## Protein abundance in whole adult Caenorhabditis elegans kept at 15 °C on vehicle control (rows 1–416 of 6247)

Wild-type C. elegans hermaphrodites were raised at the standard 20 °C and moved to 15 °C as adults. This moderate cold extends their lifespan. They were kept on bacteria-seeded plates with the dilute hydrochloric acid vehicle, as the untreated control for a tyrosine supplementation experiment, and whole worms were lysed and analysed by label-free mass spectrometry.

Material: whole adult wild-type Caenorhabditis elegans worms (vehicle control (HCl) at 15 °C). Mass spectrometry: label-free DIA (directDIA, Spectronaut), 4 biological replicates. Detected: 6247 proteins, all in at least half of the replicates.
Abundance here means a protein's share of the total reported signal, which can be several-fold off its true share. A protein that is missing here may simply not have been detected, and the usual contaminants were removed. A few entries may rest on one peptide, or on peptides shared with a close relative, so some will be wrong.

1. Small ribosomal subunit protein uS12 (rps-23): 1.5%
2. Nucleoside diphosphate kinase (F25H2.5): 1.4%
3. SXP\/RAL-2 family protein Ani s 5-like cation-binding domain-containing protein (C06A8.3): 1.3%
4. RRM domain-containing protein (R09B3.3): 1.2%
5. Fatty-acid and retinol-binding protein 2 (far-2): 0.83%
6. Adenosylhomocysteinase (ahcy-1): 0.76%
7. Small ribosomal subunit protein eS25 (rps-25): 0.68%
8. Small ribosomal subunit protein eS26 (rps-26): 0.63%
9. Galectin (F52H3.7b): 0.6%
10. Large ribosomal subunit protein eL38 (rpl-38): 0.59%
11. Large ribosomal subunit protein uL10 (rplp-0): 0.57%
12. Actin-4 (act-4): 0.56%
13. Small ribosomal subunit protein eS24 (T07A9.11): 0.55%
14. Small nuclear ribonucleoprotein associated homolog 13 (snu-13): 0.55%
15. Small ribosomal subunit protein RACK1 (rack-1): 0.53%
16. Large ribosomal subunit protein uL15 (Y37E3.8a): 0.53%
17. Small ribosomal subunit protein uS13 (Y57G11C.16): 0.52%
18. Large ribosomal subunit protein eL36 (rpl-36): 0.48%
19. Actin-2 (act-2): 0.48%
20. Large ribosomal subunit protein uL29 (rpl-35): 0.44%
21. F41E7.5: 0.43%
22. Tubulin alpha-2 chain (tba-2): 0.41%
23. Up-regulated in Daf-2 domain-containing protein (F15E11.1): 0.41%
24. Small ribosomal subunit protein eS21 (rps-21): 0.41%
25. Small ribosomal subunit protein eS4 (rps-4): 0.41%
26. Small ribosomal subunit protein uS17 (F40F11.1): 0.41%
27. Large ribosomal subunit protein P1 (rplp-1): 0.4%
28. ATP synthase-coupling factor 6, mitochondrial (T05H4.12): 0.4%
29. Probable arginine kinase F46H5.3 (F46H5.3): 0.38%
30. 32 kDa beta-galactoside-binding lectin (lec-1): 0.38%
31. Probable voltage-dependent anion-selective channel (vdac-1): 0.37%
32. Aspartic protease 1 (asp-1): 0.37%
33. Large ribosomal subunit protein eL28 (rpl-28): 0.36%
34. Small ribosomal subunit protein uS9 (rps-16): 0.36%
35. Large ribosomal subunit protein uL2 (rpl-8): 0.35%
36. Large ribosomal subunit protein eL21 (rpl-21): 0.35%
37. ATP synthase subunit beta, mitochondrial (atp-2): 0.34%
38. Up-regulated in Daf-2 domain-containing protein (F15E11.13): 0.34%
39. Glutamate dehydrogenase (ZK829.4): 0.32%
40. Small ribosomal subunit protein eS12 (rps-12): 0.32%
41. Translationally-controlled tumor protein homolog (tct-1): 0.32%
42. Small ribosomal subunit protein eS28 (rps-28): 0.29%
43. Small ribosomal subunit protein uS4 (rps-9): 0.29%
44. Cytochrome c oxidase polypeptide VIIc (F29B9.11): 0.29%
45. Peroxiredoxin prdx-2 (prdx-2): 0.29%
46. Small ribosomal subunit protein eS1 (rps-3A): 0.29%
47. Fatty acid-binding protein homolog 6 (lbp-6): 0.28%
48. Large ribosomal subunit protein eL8 (rpl-7A): 0.28%
49. Large ribosomal subunit protein eL31 (rpl-31): 0.28%
50. Elongation factor 1-alpha (eef-1A.1): 0.27%
51. Small ribosomal subunit protein uS11 (rps-14): 0.26%
52. Y38H6C.1a: 0.25%
53. Glyceraldehyde-3-phosphate dehydrogenase 4 (gpd-4): 0.25%
54. ATP synthase subunit d, mitochondrial (C06H2.1): 0.25%
55. Large ribosomal subunit protein eL14 (C04F12.4): 0.25%
56. Small ribosomal subunit protein eS7 (rps-7): 0.24%
57. Large ribosomal subunit protein eL30 (Y106G6H.3a): 0.24%
58. ATP synthase subunit epsilon, mitochondrial (F32D1.2): 0.24%
59. Malate dehydrogenase, mitochondrial (mdh-2): 0.24%
60. Peptidyl-prolyl cis-trans isomerase 7 (cyn-7): 0.23%
61. ATP synthase subunit delta, mitochondrial (F58F12.1): 0.23%
62. Small ribosomal subunit protein eS8 (rps-8): 0.22%
63. ADP\/ATP translocase (T27E9.1): 0.22%
64. Large ribosomal subunit protein eL43 (rpl-37A): 0.22%
65. Large ribosomal subunit protein eL24 (rpl-24): 0.21%
66. Probable citrate synthase, mitochondrial (cts-1): 0.21%
67. RRM domain-containing protein (R06C1.4): 0.21%
68. Large ribosomal subunit protein eL19 (rpl-19): 0.21%
69. Large ribosomal subunit protein uL1 (rpl-10a): 0.21%
70. Small ribosomal subunit protein uS5 (rps-2): 0.21%
71. Large ribosomal subunit protein eL20 (rpl-18A): 0.2%
72. Large ribosomal subunit protein P2 (rplp-2.1): 0.2%
73. Small ribosomal subunit protein uS2 (rps-0): 0.2%
74. Heat shock protein hsp-1 (hsp-1): 0.19%
75. Vitellogenin-2 (vit-2): 0.19%
76. Myosin, essential light chain (mlc-3): 0.19%
77. Up-regulated in Daf-2 domain-containing protein (F15E11.15): 0.19%
78. Large ribosomal subunit protein uL22 (rpl-17): 0.19%
79. 14-3-3-like protein 1 (par-5): 0.19%
80. Myosin regulatory light chain 1 (mlc-1): 0.19%
81. Small ribosomal subunit protein uS15 (rps-13): 0.19%
82. Large ribosomal subunit protein eL22 (rpl-22): 0.19%
83. Large ribosomal subunit protein eL13 (rpl-13): 0.18%
84. Fatty-acid and retinol-binding protein 1 (far-1): 0.18%
85. Elongation factor 2 (eef-2): 0.18%
86. Vitellogenin-3 (vit-3): 0.18%
87. Phosphate carrier protein, mitochondrial (F01G4.6): 0.18%
88. Large ribosomal subunit protein uL4 (rpl-4): 0.17%
89. Small ribosomal subunit protein uS10 (Y105E8A.16): 0.17%
90. Large ribosomal subunit protein eL18 (rpl-18): 0.17%
91. UPF0375 protein ule-4 (ule-4): 0.17%
92. Tubulin beta chain (K01G5.7): 0.17%
93. Tubulin beta-2 chain (tbb-2): 0.17%
94. Neuropeptide-like protein 28 (nlp-28/nlp-29/nlp-31): 0.17%
95. Large ribosomal subunit protein eL32 (T24B8.1a): 0.16%
96. Large ribosomal subunit protein uL11 (rpl-12): 0.16%
97. DUF19 domain-containing protein (T13F3.6): 0.16%
98. Malate dehydrogenase, cytoplasmic (mdh-1): 0.16%
99. F35B12.7: 0.16%
100. Probable methylmalonate-semialdehyde/malonate-semialdehyde dehydrogenase [acylating], mitochondrial (alh-8): 0.16%
101. Complex III subunit 9 (C14B9.10): 0.16%
102. Cytochrome c oxidase subunit 2 (ctc-2): 0.16%
103. Large ribosomal subunit protein eL33 (rpl-35A): 0.16%
104. Ubiquitin-like protein 1-ribosomal protein eS31 fusion protein (rps-27A): 0.15%
105. Ubiquitin-like domain-containing protein (C26F1.4): 0.15%
106. Cytosolic fatty-acid binding proteins domain-containing protein (Y40B10A.1b): 0.15%
107. Calponin-homology (CH) domain-containing protein (F28H1.2): 0.15%
108. Estradiol 17-beta-dehydrogenase 8 (F09E10.3): 0.15%
109. 10 kDa heat shock protein, mitochondrial (Y22D7AL.10): 0.14%
110. V-type proton ATPase subunit B 2 (spe-5): 0.14%
111. Thioredoxin domain-containing protein (T20D4.7): 0.14%
112. LAMP family protein lmp-1 (lmp-1): 0.14%
113. Aspartic protease 6 (asp-6): 0.14%
114. Ubiquitin-conjugating enzyme E2 2 (M7.1): 0.14%
115. Secreted protein (ZC373.2): 0.14%
116. ATP synthase subunit O, mitochondrial (F27C1.7a): 0.14%
117. Large ribosomal subunit protein eL27 (rpl-27): 0.13%
118. Putative protein tag-278 (tag-278): 0.13%
119. Probable isocitrate dehydrogenase [NAD] subunit alpha, mitochondrial (idha-1): 0.13%
120. Tubulin alpha chain (F26E4.8a): 0.13%
121. Triosephosphate isomerase (tpi-1): 0.13%
122. RRM domain-containing protein (R09B3.2): 0.13%
123. Stress-induced protein 1 (sip-1): 0.12%
124. Large ribosomal subunit protein uL23B (rpl-23A.2): 0.12%
125. ATP synthase subunit alpha, mitochondrial (atp-1): 0.12%
126. Vitellogenin-6 (vit-6): 0.12%
127. COX5B-domain-containing protein (F26E4.9): 0.12%
128. Vitellogenin-5 (vit-5): 0.12%
129. Short\/branched chain specific acyl-CoA dehydrogenase, mitochondrial (C55B7.4a): 0.12%
130. Isocitrate dehydrogenase (F59B8.2a): 0.12%
131. Enolase (enol-1): 0.12%
132. Galectin (W09H1.6b): 0.12%
133. Adenosine kinase (R07H5.8): 0.12%
134. Large ribosomal subunit protein uL13 (rpl-13A): 0.12%
135. Fatty acid-binding protein homolog 2 (lbp-2): 0.12%
136. Y38H6C.1b: 0.12%
137. Transaldolase (Y24D9A.8a): 0.12%
138. Large ribosomal subunit protein uL3 (rpl-3): 0.12%
139. Glyceraldehyde-3-phosphate dehydrogenase 2 (gpd-2): 0.11%
140. Protein disulfide-isomerase 1 (pdi-1): 0.11%
141. Disorganized muscle protein 1 (dim-1): 0.11%
142. Probable galaptin lec-8 (lec-8): 0.11%
143. peptidylprolyl isomerase (Y18D10A.19): 0.11%
144. Myosin-4 (unc-54): 0.11%
145. Thioredoxin domain-containing protein (C35B1.5): 0.11%
146. Probable histone H2B 4 (his-48): 0.11%
147. Ubiquitin-ribosomal protein eL40 fusion protein (ubq-2): 0.11%
148. Large ribosomal subunit protein eL34 (C42C1.14): 0.11%
149. T-complex protein 1 subunit beta (cct-2): 0.11%
150. Peptidyl-prolyl cis-trans isomerase 2 (cyn-2): 0.11%
151. Probable S-adenosylmethionine synthase 1 (sams-1): 0.1%
152. Secreted protein (C44B12.1): 0.1%
153. Neuropeptide-Like Protein (C45B2.1): 0.1%
154. Cystatin cpi-2 (cpi-2): 0.1%
155. Probable elongation factor 1-beta/1-delta 2 (eef-1B.2): 0.1%
156. Glyceraldehyde-3-phosphate dehydrogenase 3 (gpd-3): 0.1%
157. rRNA 2'-O-methyltransferase fibrillarin (fib-1): 0.1%
158. Chondroitin proteoglycan-2 (cpg-2): 0.1%
159. Glutathione peroxidase 2 (gpx-2): 0.099%
160. Probable enoyl-CoA hydratase, mitochondrial (ech-6): 0.098%
161. Protein transport protein Sec61 subunit beta (Y38F2AR.9): 0.097%
162. Putative H/ACA ribonucleoprotein complex subunit 3 (nola-3): 0.097%
163. F52A8.1: 0.097%
164. Peroxisome assembly protein 12 (prx-12): 0.097%
165. Putative serine protease K12H4.7 (K12H4.7): 0.097%
166. lysozyme (F22A3.6a): 0.096%
167. Actin-depolymerizing factor 1, isoforms a/b (F53E2.2): 0.095%
168. Protein F37C4.5 (F37C4.5): 0.095%
169. Peptidase A1 domain-containing protein (T18H9.2): 0.095%
170. Uncharacterized protein F08B12.4 (F08B12.4): 0.093%
171. Translocon-associated protein subunit delta (Y56A3A.21): 0.093%
172. CKLF-like MARVEL transmembrane domain containing 6 (K02E10.5): 0.092%
173. V-type proton ATPase catalytic subunit A (vha-13): 0.091%
174. 14-3-3-like protein 2 (ftt-2): 0.09%
175. Large ribosomal subunit protein uL18 (rpl-5): 0.09%
176. Cytochrome c oxidase polypeptide VIIc (F26E4.6): 0.089%
177. Cytochrome b-c1 complex subunit 1, mitochondrial (ucr-1): 0.088%
178. Peptidyl-prolyl cis-trans isomerase 3 (cyn-3): 0.088%
179. Acetyl-CoA hydrolase (C44B7.10): 0.088%
180. Cadherin domain-containing protein (F58F9.4): 0.086%
181. Large ribosomal subunit protein uL14 (rpl-23): 0.086%
182. Small ribosomal subunit protein eS6 (Y71A12B.1a): 0.086%
183. Staphylococcal nuclease domain-containing protein (F10G7.2): 0.085%
184. Large ribosomal subunit protein eL15 (rpl-15): 0.085%
185. Large ribosomal subunit protein eL6 (rpl-6): 0.084%
186. Small ribosomal subunit protein eS17 (rps-17): 0.084%
187. Small ribosomal subunit protein eS19 (rps-19): 0.083%
188. Large ribosomal subunit protein uL23A (rpl-23A.1): 0.083%
189. Cytochrome c oxidase subunit 4 (F36A2.7): 0.082%
190. Protein unc-87 (unc-87): 0.082%
191. FH2 domain-containing protein (F15B9.4): 0.082%
192. Ubiquitin carboxyl-terminal hydrolase (T27A3.2a): 0.082%
193. Secreted protein (F59B1.2): 0.082%
194. Eukaryotic translation initiation factor 6 (eif-6): 0.082%
195. Probable peroxiredoxin prdx-3 (prdx-3): 0.082%
196. Annexin (ZC155.1): 0.082%
197. Ras-related protein rab-11.1 (rab-11.1): 0.081%
198. Phosphoethanolamine N-methyltransferase 2 (pmt-2): 0.081%
199. Proteasome subunit beta (K08D12.1): 0.08%
200. CSD domain-containing protein (M01E11.5): 0.08%
201. Peptidase M24 domain-containing protein (W08E12.7): 0.08%
202. Profilin-1 (pfn-1): 0.079%
203. peptidylprolyl isomerase (F31D4.3): 0.078%
204. D1054.11: 0.078%
205. Tropomyosin isoforms a/b/d/f (lev-11): 0.077%
206. Co-chaperone protein daf-41 (daf-41): 0.077%
207. Lupus La protein (C44E4.4): 0.077%
208. Non-specific lipid-transfer protein-like 1 (nlt-1): 0.077%
209. Chondroitin proteoglycan 3 (cpg-3): 0.077%
210. F58G1.4: 0.076%
211. DUF19 domain-containing protein (Y34B4A.6): 0.076%
212. Chaperonin homolog Hsp-60, mitochondrial (hsp-60): 0.076%
213. Heat shock protein Hsp-12.2 (hsp-12.2): 0.076%
214. Heat shock protein 90 (hsp-90): 0.075%
215. Probable elongation factor 1-beta/1-delta 1 (eef-1B.1): 0.074%
216. 3-ketoacyl-CoA thiolase, mitochondrial (F53A2.7): 0.074%
217. phosphoenolpyruvate carboxykinase (GTP) (R11A5.4a): 0.074%
218. Translocon-associated protein subunit alpha (Y71F9AM.6): 0.074%
219. Glyceraldehyde-3-phosphate dehydrogenase 1 (gpd-1): 0.074%
220. V-type proton ATPase subunit C (vha-11): 0.073%
221. Very-long-chain 3-oxooacyl-coA reductase let-767 (let-767): 0.073%
222. Cytochrome c oxidase subunit 5A, mitochondrial (cox-5A): 0.072%
223. Transketolase-like pyrimidine-binding domain-containing protein (F01G10.1): 0.072%
224. Vitellogenin-4 (vit-4): 0.072%
225. Transthyretin-like family protein (JC8.14): 0.072%
226. Probable 4-aminobutyrate aminotransferase, mitochondrial (gta-1): 0.071%
227. ATP synthase subunit e, mitochondrial (F44E5.1): 0.071%
228. Probable aconitate hydratase, mitochondrial (aco-2): 0.07%
229. ATP-dependent RNA helicase cgh-1 (cgh-1): 0.07%
230. Saposin B-type domain-containing protein (C28C12.7a): 0.069%
231. Ubiquitin-like protein NEDD8 (ned-8): 0.069%
232. Probable V-type proton ATPase subunit G (vha-10): 0.069%
233. Lipid droplet localized protein (ldp-1): 0.069%
234. Small ribosomal subunit protein uS3 (rps-3): 0.068%
235. GILT-like protein F37H8.5 (F37H8.5): 0.068%
236. GTP-binding nuclear protein ran-1 (ran-1): 0.068%
237. Protein sleepless (C15H9.9): 0.068%
238. CSD domain-containing protein (F46F11.2): 0.068%
239. Calponin-like protein OV9M (T25F10.6a): 0.068%
240. Large ribosomal subunit protein uL24 (rpl-26): 0.067%
241. Spliceosome RNA helicase DDX39B homolog (hel-1): 0.067%
242. Small ribosomal subunit protein uS7 (rps-5): 0.067%
243. Actin (T25C8.2): 0.066%
244. Stress-associated endoplasmic reticulum protein (T09A12.5): 0.066%
245. Peptidyl-prolyl cis-trans isomerase 1 (cyn-1): 0.065%
246. Probable V-type proton ATPase subunit F (vha-9): 0.065%
247. Histone H2A.V (htz-1): 0.065%
248. Probable ornithine aminotransferase, mitochondrial (oatr-1): 0.065%
249. Probable NADH dehydrogenase [ubiquinone] 1 alpha subcomplex subunit 12 (ndua-12): 0.065%
250. Fructose-bisphosphate aldolase 2 (aldo-2): 0.065%
251. Nucleosome assembly protein 1-like 1 (D2096.8): 0.065%
252. Acyl-CoA-binding protein homolog 3 (acbp-3): 0.064%
253. Paramyosin (unc-15): 0.064%
254. Troponin T (F53A9.10): 0.063%
255. Transcriptional activator plp-1 (plp-1): 0.063%
256. Large ribosomal subunit protein uL5A (rpl-11.1): 0.063%
257. Peptidase M20 dimerisation domain-containing protein (R11H6.1): 0.063%
258. Salivary glue protein Sgs-3-like (D1086.10a): 0.063%
259. Glutaredoxin-1 (Y34D9A.6): 0.063%
260. Mitochondrial import receptor subunit TOM20 homolog (tomm-20): 0.062%
261. Putative ATP synthase subunit f, mitochondrial (R53.4): 0.061%
262. Probable small nuclear ribonucleoprotein E (snr-6): 0.061%
263. Putative aldehyde dehydrogenase family 7 member A1 homolog (alh-9): 0.061%
264. Tubulin alpha chain (F44F4.11): 0.06%
265. V-type proton ATPase 16 kDa proteolipid subunit c 3 (R10E11.2): 0.06%
266. Probable phosphoglycerate kinase (pgk-1): 0.06%
267. V-type proton ATPase subunit B 1 (vha-12): 0.059%
268. Proteasome subunit alpha type-3 (pas-7): 0.059%
269. Conserved regulator of innate immunity protein 3 (cri-3): 0.059%
270. NADP-dependent oxidoreductase domain-containing protein (C07D8.6): 0.059%
271. Ubiquitin-conjugating enzyme E2 ubc-18 (ubc-18): 0.059%
272. Probable ATP synthase subunit g 1, mitochondrial (asg-1): 0.058%
273. Pyruvate kinase (F25H5.3a): 0.058%
274. Peptidase A1 domain-containing protein (F21F8.3): 0.058%
275. IF rod domain-containing protein (M6.1f): 0.057%
276. Probable ATP synthase subunit g 2, mitochondrial (asg-2): 0.057%
277. TspO\/MBR family protein (C41G7.9a): 0.057%
278. Heat shock protein hsp-6 (hsp-6): 0.056%
279. Probable elongation factor 1-gamma (eef-1G): 0.056%
280. Galectin (C16H3.2): 0.055%
281. Protein LSM14 homolog car-1 (car-1): 0.055%
282. Neuropeptide-like peptide 36 (C24A3.2a): 0.055%
283. Mitochondrial import inner membrane translocase subunit Tim8 (ddp-1): 0.054%
284. Probable isocitrate dehydrogenase [NAD] subunit beta, mitochondrial (idhb-1): 0.054%
285. Hypoxanthine phosphoribosyltransferase (Y105E8B.5): 0.054%
286. Eukaryotic translation initiation factor 3 30 kDa subunit (Y40B1B.5): 0.054%
287. SHSP domain-containing protein (F52E1.7a): 0.054%
288. Large ribosomal subunit protein eL42 (rpl-36A): 0.054%
289. Cytochrome c oxidase subunit 4 (W09C5.8): 0.054%
290. Mitochondrial prohibitin complex protein 2 (phb-2): 0.053%
291. Toxin (Y22D7AR.10): 0.053%
292. Guanine nucleotide-binding protein subunit beta-1 (gpb-1): 0.053%
293. Proteasome subunit alpha type-5 (pas-5): 0.052%
294. Fructose-bisphosphate aldolase 1 (aldo-1): 0.052%
295. Proteasome subunit alpha type-2 (pas-2): 0.052%
296. Serine hydroxymethyltransferase (mel-32): 0.052%
297. Dosage compensation protein dpy-30 (dpy-30): 0.052%
298. Large ribosomal subunit protein eL39 (rpl-39): 0.052%
299. Secreted protein (Y37D8A.19): 0.052%
300. Aldehyde dehydrogenase domain-containing protein (F54D8.3a): 0.051%
301. Myosin regulatory light chain 2 (mlc-2): 0.051%
302. Large ribosomal subunit protein uL16 (rpl-10L): 0.051%
303. Glutathione S-transferase P 10 (Y45G12C.2a): 0.051%
304. Iron-binding zinc finger CDGSH type domain-containing protein (Y67D2.3): 0.051%
305. Probable electron transfer flavoprotein subunit alpha, mitochondrial (F27D4.1): 0.051%
306. alanine transaminase (C32F10.8a): 0.051%
307. Pyruvate dehydrogenase E1 component subunit beta, mitochondrial (pdhb-1): 0.05%
308. Superoxide dismutase [Cu-Zn] (sod-1): 0.05%
309. Translation machinery-associated protein 7 homolog (F49C12.11): 0.05%
310. T06E4.8: 0.049%
311. Cytochrome b-c1 complex subunit 10 (F57B10.14): 0.049%
312. T-complex protein 1 subunit eta (T10B5.5a): 0.049%
313. Adenylosuccinate synthetase (adss-1): 0.048%
314. Translocon-associated protein subunit beta (trap-2): 0.048%
315. F56H1.7: 0.048%
316. NADH dehydrogenase [ubiquinone] 1 alpha subcomplex subunit 7 (F45H10.3): 0.048%
317. LIM zinc-binding domain-containing protein (T04C9.4b): 0.048%
318. Y62H9A.6: 0.048%
319. F53A3.3a: 0.048%
320. NADH-ubiquinone oxidoreductase 75 kDa subunit, mitochondrial (Y45G12B.1): 0.048%
321. Transcription factor BTF3 homolog (icd-1): 0.048%
322. Aspartic protease 3 (asp-3): 0.047%
323. Troponin I 2 (unc-27): 0.047%
324. Inositol monophosphatase ttx-7 (ttx-7): 0.047%
325. Galectin (Y55B1AR.1): 0.047%
326. NADH dehydrogenase [ubiquinone] 1 alpha subcomplex subunit 2 (Y63D3A.7): 0.047%
327. Mitochondrial import inner membrane translocase subunit tim-13 (tin-13): 0.047%
328. Tetratricopeptide SHNi-TPR domain-containing protein (C50B6.2): 0.047%
329. SHSP domain-containing protein (C09B8.6a): 0.047%
330. 26S proteasome non-ATPase regulatory subunit 4 (rpn-10): 0.046%
331. 3-hydroxyacyl-CoA dehydrogenase type-2 (F01G4.2a): 0.046%
332. Alpha-1,4 glucan phosphorylase (T22F3.3b): 0.046%
333. SGTA homodimerisation domain-containing protein (R05F9.10): 0.046%
334. ATP synthase subunit gamma (Y69A2AR.18): 0.046%
335. Aspartate aminotransferase (C14F11.1): 0.046%
336. Glutathione S-Transferase (Y53F4B.30): 0.046%
337. NADH dehydrogenase [ubiquinone] 1 alpha subcomplex subunit 8 (Y54F10AM.5): 0.046%
338. SUI1 domain-containing protein (T27F7.3): 0.045%
339. Cytochrome oxidase c subunit VIb (Y71H2AM.5): 0.045%
340. D-3-phosphoglycerate dehydrogenase (C31C9.2a): 0.045%
341. Electron transfer flavoprotein subunit beta (F23C8.5a): 0.045%
342. INSulin related (C27B7.9): 0.045%
343. Reelin domain-containing protein (C23H5.8a): 0.045%
344. DUF1525 domain-containing protein (d1054.10): 0.045%
345. Acyl-CoA dehydrogenase (T25G12.5): 0.045%
346. Calreticulin (crt-1): 0.044%
347. Translocon Sec61\/SecY plug domain-containing protein (Y57G11C.15a): 0.044%
348. Glycine-rich cell wall structural protein (F15E6.3): 0.044%
349. Protein transport protein Sec61 subunit gamma (sec-61.G): 0.044%
350. SET domain-containing protein (ZK1053.4): 0.044%
351. Probable splicing factor, arginine/serine-rich 3 (rsp-3): 0.044%
352. CSD domain-containing protein (F33A8.3): 0.044%
353. Aldehyde dehydrogenase domain-containing protein (Y69F12A.2a): 0.044%
354. Cytochrome b-c1 complex subunit 6 (T27E9.2): 0.044%
355. ATP synthase F(0) complex subunit B2, mitochondrial (asb-2): 0.044%
356. Chondroitin proteoglycan 1 (cpg-1): 0.043%
357. Hydroxyacid-oxoacid transhydrogenase, mitochondrial (hphd-1): 0.043%
358. K Homology domain-containing protein (C08H9.2): 0.043%
359. Probable small nuclear ribonucleoprotein G (snr-7): 0.043%
360. Dihydrolipoyllysine-residue acetyltransferase component of pyruvate dehydrogenase complex, mitochondrial (dlat-1): 0.043%
361. Small nuclear ribonucleoprotein Sm D3 (snr-1): 0.043%
362. DUF4440 domain-containing protein (R102.2): 0.043%
363. Putative aminopeptidase W07G4.4 (lap-2): 0.043%
364. RNA helicase (Y54E10A.9b): 0.043%
365. F58B3.1: 0.042%
366. MAP kinase-activating death domain protein (aex-3): 0.042%
367. SCP2 domain-containing protein (M03A8.1): 0.042%
368. DeHydrogenases, Short chain (Y47G6A.22): 0.042%
369. Peptidase A1 domain-containing protein (K10C2.3): 0.042%
370. Peptidase S1 domain-containing protein (F48E3.4): 0.042%
371. Proteasome subunit alpha type-1 (pas-6): 0.041%
372. Probable actin-related protein 2/3 complex subunit 4 (arx-6): 0.041%
373. 6-phosphogluconate dehydrogenase, decarboxylating (T25B9.9): 0.041%
374. 4-hydroxyphenylpyruvate dioxygenase (hpd-1): 0.041%
375. Rab5-interacting protein (F44E7.9): 0.041%
376. Proteasome subunit alpha type-6 (pas-1): 0.041%
377. Proteasome subunit beta type-1 (pbs-6): 0.04%
378. Large ribosomal subunit protein uL30 (rpl-7): 0.04%
379. Plectin\/S10 N-terminal domain-containing protein (D1007.6): 0.04%
380. Obg-like ATPase 1 (ola-1): 0.04%
381. Glutathione S-transferase omega (C02D5.4): 0.04%
382. RING-type domain-containing protein (C32D5.11): 0.04%
383. Heat shock 70 kDa protein C (hsp-3): 0.04%
384. Ubiquitin-conjugating enzyme E2 variant 1 (uev-1): 0.04%
385. Superoxide dismutase [Mn] 1, mitochondrial (sod-2): 0.04%
386. Uncharacterized protein ZK512.7 (ZK512.7): 0.039%
387. T-complex protein 1 subunit delta (cct-4): 0.039%
388. Aminomethyltransferase (F25B4.1): 0.039%
389. Probable 3-hydroxyisobutyrate dehydrogenase, mitochondrial (B0250.5): 0.039%
390. Dihydrolipoyl dehydrogenase, mitochondrial (dld-1): 0.039%
391. T-complex protein 1 subunit alpha (cct-1): 0.039%
392. Glutaredoxin domain-containing protein (Y49E10.2): 0.039%
393. Histidine phosphatase family protein (Y73B6BL.24): 0.039%
394. Acetyl-CoA acetyltransferase homolog, mitochondrial (kat-1): 0.039%
395. Serine carboxypeptidase ctsa-1.1 (ctsa-1.1): 0.039%
396. Actin-3 (act-3/act-1): 0.039%
397. NADH dehydrogenase [ubiquinone] iron-sulfur protein 4, mitochondrial (ZK973.10): 0.038%
398. Glutathione S-transferase P (gst-1): 0.038%
399. Phospholipase A2-like protein Y52B11A.8 (Y52B11A.8): 0.038%
400. Acetyl-CoA C-acetyltransferase (T02G5.7): 0.037%
401. NLPC_P60 domain-containing protein (H03A11.2): 0.037%
402. Probable succinyl-CoA:3-ketoacid coenzyme A transferase, mitochondrial (C05C10.3): 0.037%
403. Plant Late Embryo Abundant (LEA) related (K08H10.1b): 0.037%
404. Lysozyme-like protein 7 (lys-7): 0.037%
405. Probable prefoldin subunit 5 (pfd-5): 0.037%
406. Fatty acid-binding protein homolog 5 (lbp-5): 0.037%
407. Succinate dehydrogenase cytochrome b560 subunit, mitochondrial (mev-1): 0.037%
408. Lysozyme-like protein 2 (lys-2): 0.036%
409. Propionyl-CoA carboxylase alpha chain, mitochondrial (pcca-1): 0.036%
410. ATP synthase subunit e, mitochondrial (R04F11.2): 0.036%
411. TPR_REGION domain-containing protein (C27H6.4c): 0.036%
412. Probable NADH dehydrogenase [ubiquinone] flavoprotein 2, mitochondrial (nduv-2): 0.036%
413. F11C1.3: 0.036%
414. Probable serine--tRNA ligase, cytoplasmic (sars-1): 0.036%
415. DNA-directed RNA polymerases I, II, and III subunit RPABC4 (F23B2.13a): 0.036%
416. Dihydrolipoyllysine-residue succinyltransferase component of 2-oxoglutarate dehydrogenase complex, mitochondrial (W02F12.5): 0.036%

Ribosomal proteins of both subunits, actins, alpha-tubulin, elongation factor 1-alpha and mitochondrial ATP synthase subunits are among the most abundant proteins. Other abundant proteins include the fatty-acid and retinol-binding protein FAR-2, the lipid-binding protein LBP-6, galectins and the intestinal aspartic protease ASP-1.